**C6SXR8 MD-2-related lipid-recognition domain-containing protein in Glycine max**

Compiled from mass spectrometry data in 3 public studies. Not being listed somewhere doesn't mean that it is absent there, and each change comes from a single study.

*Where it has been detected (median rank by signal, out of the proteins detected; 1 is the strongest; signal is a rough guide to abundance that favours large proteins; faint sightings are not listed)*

seed [rank 550 of 3500 (1 study)]
leaf [rank 1300 of 7200 (1 study)]
alternative protein food [rank 1000 of 4300 (1 study)]